msrA – Peptide methionine sulfoxide reductase MsrA in Escherichia coli

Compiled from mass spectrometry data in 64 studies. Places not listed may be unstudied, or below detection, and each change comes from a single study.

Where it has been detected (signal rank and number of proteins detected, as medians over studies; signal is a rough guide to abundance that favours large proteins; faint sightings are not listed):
- biofilm — rank 390 of 2100 (2 studies, 290 to 490)
- cultured cells (Escherichia coli with Escherichia phage hildybeyeler) — rank 560 of 2400 (1 study)
- cultured cells (Escherichia coli with Piromyces finnis) — rank 620 of 1600 (1 study)
- cultured cells — rank 730 of 1800 (54 studies, middle half 530 to 1000)
- adhered cells — rank 560 of 1000 (1 study)
- cultured cells (Escherichia coli with Escherichia virus T7) — rank 1700 of 2700 (1 study)
- biofilm (Proteus mirabilis with Escherichia coli) — rank 3700 of 5300 (1 study)

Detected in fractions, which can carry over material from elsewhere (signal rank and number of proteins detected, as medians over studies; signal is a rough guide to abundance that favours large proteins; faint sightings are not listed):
- cultured cells, insoluble fraction — rank 310 of 2200 (1 study)
- cultured cells, soluble fraction — rank 540 of 2100 (1 study)

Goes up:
- Escherichia coli K-12 cells; editing-deficient IleRS vs wild-type IleRS, both with clpB deletion and norvaline added: 1.7× (n=4)
- Escherichia coli K-12 MG1655 cells grown in MOPS glucose minimal medium; fur ryhB double deletion vs wild type, anaerobic growth: 3.3× (n=3)
- OOPS interphase (protein-RNA adducts) from UV-cross-linked Escherichia coli K-12 DH5α cells grown in M9LB medium; early stationary phase vs exponential phase: 1.3× (n=3)
- Escherichia coli ATCC 25922 grown to early stationary phase in Mueller-Hinton broth; nitroxoline-resistant mutant M1 vs wild type: 1.8× (n=4)

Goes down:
- Escherichia coli K-12 cells growing in LB; 90 min outgrowth vs stationary phase (0 min): 1.6× (n=2)
- Escherichia coli K-12 MG1655 cells grown in Gutnick minimal medium and nitrogen-starved for 24 h; hfq deletion vs wild type: 2× (n=3)
- Escherichia coli BW25113 cells grown anaerobically in LB with nitrate; tusA deletion vs wild type: 1.9× (n=3)
- Escherichia coli BW25113 cells grown anaerobically in LB with nitrate; mnmA deletion vs wild type: 1.5× (n=3)
- Escherichia coli ATCC 25922 cells grown in LB to early stationary phase; corramycin (0.125x MIC) vs DMSO: 2.8× (n=4)
- engineered formatotrophic Escherichia coli K4 strains carrying the mevalonate pathway plasmid; evolved K4Me2 vs K4e parental strain, during mevalonate production: 2.2× (n=4)
- Escherichia coli BW25113 cells grown in M9 minimal medium; glucose plus casamino acids vs glucose only, wild type: 2.1× (n=3)
- Escherichia coli BW25113 cells grown in M9 minimal medium; glucose plus casamino acids vs glucose only, argR deletion: 2× (n=3)
- Escherichia coli cells grown in M9 minimal medium; glucose plus casamino acids vs glucose only, strain LY177: 2.2× (n=3)

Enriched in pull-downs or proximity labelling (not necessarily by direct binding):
- pull-downs from Escherichia coli MG1655 lysate with immobilized DXPS-ABP 1 adducts; DXPS-ABP 1 adduct pull-down vs biotin control: 2.5× (n=3, technical repeats)

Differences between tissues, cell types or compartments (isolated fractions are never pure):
- Escherichia coli K-12 MG1655 cells grown in LB to early stationary phase; Tris/Triton X-100-soluble fraction vs Tris-soluble fraction: quantified only in Tris-soluble (n=3)